# Ceramide and sphingoid base panel in spinal cord myelin of 60-day-old wild-type mice

Myelin was purified by subcellular fractionation from the lumbosacral spinal cord of young adult wild-type mice at postnatal day 60. These mice are the controls for PAR1 and PAR2 knockouts in a study of how the protease kallikrein 6 signals through these receptors. A targeted LC-MS/MS assay measured ceramides, dihydroceramides and sphingoid bases, with each value given as a percentage share of the measured panel.

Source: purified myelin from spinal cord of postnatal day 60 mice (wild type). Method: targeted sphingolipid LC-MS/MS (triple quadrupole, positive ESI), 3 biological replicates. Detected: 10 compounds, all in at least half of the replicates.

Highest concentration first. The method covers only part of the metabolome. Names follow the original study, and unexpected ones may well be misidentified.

Cer 18:1;O2/24:1
Cer 18:1;O2/22:0
Cer 18:1;O2/18:0
Cer 18:1;O2/24:0
Cer 18:1;O2/20:0
Sphingosine
Cer 18:0;O2/18:0
Sphinganine
S1P
Cer 18:1;O2/16:0

Ceramide with a nervonic acid (24:1) chain is the most abundant species, followed by the 22:0 and 18:0 ceramides. The panel does not include galactosylceramide or sulfatide, the main myelin glycosphingolipids.